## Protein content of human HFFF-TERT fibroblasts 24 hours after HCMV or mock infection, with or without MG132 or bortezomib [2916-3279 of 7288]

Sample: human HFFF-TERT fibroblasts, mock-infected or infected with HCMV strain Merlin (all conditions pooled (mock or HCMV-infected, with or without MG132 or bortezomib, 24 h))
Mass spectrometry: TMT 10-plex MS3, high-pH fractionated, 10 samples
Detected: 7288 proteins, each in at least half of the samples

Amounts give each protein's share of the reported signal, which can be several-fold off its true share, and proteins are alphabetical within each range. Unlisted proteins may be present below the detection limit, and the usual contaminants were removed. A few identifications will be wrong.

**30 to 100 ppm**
Gene,Organism
AAR2,Homo sapiens
AATF,Homo sapiens
ACAN,Homo sapiens
ACAP3,Homo sapiens
ACSS2,Homo sapiens
ADGRE5,Homo sapiens
ADPGK,Homo sapiens
AFG2B,Homo sapiens
AKT1S1,Homo sapiens
ALDH16A1,Homo sapiens
AMOTL2,Homo sapiens
ANKRD28,Homo sapiens
ANTXR1,Homo sapiens
ARF5,Homo sapiens
ARGLU1,Homo sapiens
ARHGAP10,Homo sapiens
ARMC9,Homo sapiens
ATE1,Homo sapiens
ATP1B1,Homo sapiens
ATP6V0D1,Homo sapiens
B3GLCT,Homo sapiens
BCAR3,Homo sapiens
BCL10,Homo sapiens
BCL2L13,Homo sapiens
BLTP3B,Homo sapiens
BOLA2,Homo sapiens
BRD9,Homo sapiens
C19orf53,Homo sapiens
C1orf52,Homo sapiens
C9orf78,Homo sapiens
CACUL1,Homo sapiens
CAMK2B,Homo sapiens
CASK,Homo sapiens
CASP7,Homo sapiens
CC2D1B,Homo sapiens
CCDC86,Homo sapiens
CCPG1,Homo sapiens
CCS,Homo sapiens
CD2BP2,Homo sapiens
CDC42EP4,Homo sapiens
CDH2,Homo sapiens
CDKAL1,Homo sapiens
CDKN2C,Homo sapiens
CENPF,Homo sapiens
CFDP1,Homo sapiens
CHD1,Homo sapiens
CHLSN,Homo sapiens
CHMP4A,Homo sapiens
CIRBP,Homo sapiens
CLEC16A,Homo sapiens
CLINT1,Homo sapiens
CLIP3,Homo sapiens
CLPB,Homo sapiens
CLSPN,Homo sapiens
COIL,Homo sapiens
COMMD1,Homo sapiens
CPPED1,Homo sapiens
CPS1,Homo sapiens
CRK,Homo sapiens
CTDP1,Homo sapiens
CTIF,Homo sapiens
CTSK,Homo sapiens
CWC22,Homo sapiens
CYGB,Homo sapiens
DAB2IP,Homo sapiens
DAG1,Homo sapiens
DAPK1,Homo sapiens
DCLK2,Homo sapiens
DCTN5,Homo sapiens
DHRS7,Homo sapiens
DICER1,Homo sapiens
DLGAP4,Homo sapiens
DNAJB14,Homo sapiens
DNAJC5,Homo sapiens
DVL2,Homo sapiens
EDC3,Homo sapiens
EDRF1,Homo sapiens
EEF1E1,Homo sapiens
EEFSEC,Homo sapiens
EFR3A,Homo sapiens
EHHADH,Homo sapiens
ELF1,Homo sapiens
EML2,Homo sapiens
ENDOD1,Homo sapiens
EP300,Homo sapiens
EPB41,Homo sapiens
EPB41L1,Homo sapiens
EPG5,Homo sapiens
ERBB2,Homo sapiens
ERI3,Homo sapiens
FAM136A,Homo sapiens
FAM3C,Homo sapiens
FAS,Homo sapiens
FBXO30,Homo sapiens
FCHSD1,Homo sapiens
FHIP2A,Homo sapiens
FHL3,Homo sapiens
FNBP4,Homo sapiens
GALK1,Homo sapiens
GATAD2B,Homo sapiens
GCLC,Homo sapiens
GIPC1,Homo sapiens
GIT1,Homo sapiens
GLE1,Homo sapiens
GLRX,Homo sapiens
GMPR,Homo sapiens
GNB1,Homo sapiens
GPSM1,Homo sapiens
GPX7,Homo sapiens
GSK3B,Homo sapiens
GTF3C4,Homo sapiens
GTPBP1,Homo sapiens
HDAC4,Homo sapiens
HEBP2,Homo sapiens
HELLS,Homo sapiens
HLTF,Homo sapiens
HMG20B,Homo sapiens
IAH1,Homo sapiens
IDH3G,Homo sapiens
IL6ST,Homo sapiens
INTS7,Homo sapiens
IPO11,Homo sapiens
IRAK4,Homo sapiens
ISG15,Homo sapiens
ISG20L2,Homo sapiens
ITGA11,Homo sapiens
ITPA,Homo sapiens
IVNS1ABP,Homo sapiens
JPT1,Homo sapiens
KLC4,Homo sapiens
KPNA4,Homo sapiens
KPNA6,Homo sapiens
LAMA1,Homo sapiens
LAMTOR2,Homo sapiens
LANCL1,Homo sapiens
LARS2,Homo sapiens
LBR,Homo sapiens
LNPEP,Homo sapiens
LOXL3,Homo sapiens
LRIF1,Homo sapiens
LRRC8D,Homo sapiens
LRSAM1,Homo sapiens
LSM2,Homo sapiens
LYN,Homo sapiens
M6PR,Homo sapiens
MAGED1,Homo sapiens
MAGED4,Homo sapiens
MAP2K3,Homo sapiens
MAP3K7,Homo sapiens
MAP4K4,Homo sapiens
MARK3,Homo sapiens
MCFD2,Homo sapiens
MCL1,Homo sapiens
MED12,Homo sapiens
METAP1,Homo sapiens
METTL14,Homo sapiens
MIB1,Homo sapiens
MID1,Homo sapiens
MIDEAS,Homo sapiens
MOGS,Homo sapiens
MPHOSPH10,Homo sapiens
MPHOSPH8,Homo sapiens
MPST,Homo sapiens
MRI1,Homo sapiens
MRPL16,Homo sapiens
MRPL37,Homo sapiens
MRPL38,Homo sapiens
MRPL40,Homo sapiens
MRPS18B,Homo sapiens
MRPS22,Homo sapiens
MSRB3,Homo sapiens
MT1E,Homo sapiens
MTCH2,Homo sapiens
MTMR1,Homo sapiens
MVK,Homo sapiens
MXRA8,Homo sapiens
NAV2,Homo sapiens
NAV3,Homo sapiens
NAXD,Homo sapiens
NCOA4,Homo sapiens
NDUFA2,Homo sapiens
NDUFS4,Homo sapiens
NEFH,Homo sapiens
NELFE,Homo sapiens
NID1,Homo sapiens
NIPSNAP3A,Homo sapiens
NISCH,Homo sapiens
NRP1,Homo sapiens
NSA2,Homo sapiens
NSD3,Homo sapiens
NT5C3A,Homo sapiens
NUDT4,Homo sapiens
NUSAP1,Homo sapiens
NVL,Homo sapiens
ODF2,Homo sapiens
ODR4,Homo sapiens
OSBPL6,Homo sapiens
OSTF1,Homo sapiens
OTUD4,Homo sapiens
OXCT1,Homo sapiens
PAM,Homo sapiens
PBK,Homo sapiens
PDCD10,Homo sapiens
PDLIM2,Homo sapiens
PDPR,Homo sapiens
PGRMC1,Homo sapiens
PHF2,Homo sapiens
PHF5A,Homo sapiens
PI4K2A,Homo sapiens
PKD2,Homo sapiens
PLD1,Homo sapiens
PLXND1,Homo sapiens
PMVK,Homo sapiens
PNISR,Homo sapiens
PNO1,Homo sapiens
POLR2G,Homo sapiens
POLR2J,Homo sapiens
PPIL2,Homo sapiens
PPP3CB,Homo sapiens
PPP3R1,Homo sapiens
PPP4R3A,Homo sapiens
PPWD1,Homo sapiens
PRKRA,Homo sapiens
PRPF18,Homo sapiens
PRXL2B,Homo sapiens
PSMB10,Homo sapiens
PTCD3,Homo sapiens
PTN,Homo sapiens
PURB,Homo sapiens
PWP1,Homo sapiens
PXDN,Homo sapiens
PXK,Homo sapiens
PYCR2,Homo sapiens
PYCR3,Homo sapiens
PYM1,Homo sapiens
RAB10,Homo sapiens
RAB2A,Homo sapiens
RAB35,Homo sapiens
RAB4B,Homo sapiens
RAB8A,Homo sapiens
RABGAP1L,Homo sapiens
RACGAP1,Homo sapiens
RAD23A,Homo sapiens
RAF1,Homo sapiens
RASAL2,Homo sapiens
RASSF1,Homo sapiens
RAVER1,Homo sapiens
RBIS,Homo sapiens
RBM22,Homo sapiens
RBM42,Homo sapiens
RBM6,Homo sapiens
RBPMS,Homo sapiens
RCOR3,Homo sapiens
REXO4,Homo sapiens
RGS3,Homo sapiens
RHOG,Homo sapiens
RHOT2,Homo sapiens
RILPL1,Homo sapiens
RINT1,Homo sapiens
RNF169,Homo sapiens
RPA3,Homo sapiens
RPS29,Homo sapiens
RXRB,Homo sapiens
SAMD4B,Homo sapiens
SARM1,Homo sapiens
SCARB2,Homo sapiens
SCFD2,Homo sapiens
SDAD1,Homo sapiens
SDF2L1,Homo sapiens
SEC11A,Homo sapiens
SEC14L1,Homo sapiens
SEC24A,Homo sapiens
SEC24B,Homo sapiens
SEC61A2,Homo sapiens
SEPTIN5,Homo sapiens
SERPINE1,Homo sapiens
SF3B4,Homo sapiens
SFXN3,Homo sapiens
SGO2,Homo sapiens
SHOC2,Homo sapiens
SHTN1,Homo sapiens
SLC25A20,Homo sapiens
SLC27A4,Homo sapiens
SLIRP,Homo sapiens
SLU7,Homo sapiens
SMAD2,Homo sapiens
SMARCAD1,Homo sapiens
SMARCD1,Homo sapiens
SMNDC1,Homo sapiens
SNTB1,Homo sapiens
SNX14,Homo sapiens
SNX8,Homo sapiens
SOS1,Homo sapiens
SRBD1,Homo sapiens
SRCAP,Homo sapiens
SRSF7,Homo sapiens
SSR1,Homo sapiens
STAG1,Homo sapiens
STK3,Homo sapiens
STOML2,Homo sapiens
STXBP4,Homo sapiens
SULF1,Homo sapiens
SUMO1,Homo sapiens
SUZ12,Homo sapiens
TAF4,Homo sapiens
TANC1,Homo sapiens
TAPBP,Homo sapiens
TBC1D7,Homo sapiens
TBX3,Homo sapiens
TDP1,Homo sapiens
TEX10,Homo sapiens
TGFBRAP1,Homo sapiens
THUMPD1,Homo sapiens
THUMPD3,Homo sapiens
TICAM2,Homo sapiens
TIMM50,Homo sapiens
TIMP2,Homo sapiens
TMOD1,Homo sapiens
TOR1B,Homo sapiens
TRAPPC3,Homo sapiens
TRIM3,Homo sapiens
TRIM4,Homo sapiens
TRIM47,Homo sapiens
TRMT1,Homo sapiens
TRMT5,Homo sapiens
TRMT6,Homo sapiens
TTF2,Homo sapiens
TTLL12,Homo sapiens
TUBGCP2,Homo sapiens
TXNRD2,Homo sapiens
UBE2V2,Homo sapiens
UBLCP1,Homo sapiens
UBR7,Homo sapiens
UGGT2,Homo sapiens
UL148,Human cytomegalovirus
UL69,Human cytomegalovirus
UNC5B,Homo sapiens
URB1,Homo sapiens
US23,Human cytomegalovirus
USP32,Homo sapiens
VPS33B,Homo sapiens
VPS37B,Homo sapiens
VPS45,Homo sapiens
WDR13,Homo sapiens
WDR36,Homo sapiens
WDR45,Homo sapiens
WDR46,Homo sapiens
WRN,Homo sapiens
WRNIP1,Homo sapiens
WWTR1,Homo sapiens
XPO7,Homo sapiens
XRCC1,Homo sapiens
XRCC4,Homo sapiens
YIPF3,Homo sapiens
YTHDC2,Homo sapiens
ZC3H18,Homo sapiens
ZC3HC1,Homo sapiens
ZEB2,Homo sapiens
ZMYM4,Homo sapiens
ZNF281,Homo sapiens
ZNF598,Homo sapiens
ZNF687,Homo sapiens
ZNF800,Homo sapiens
ZZEF1,Homo sapiens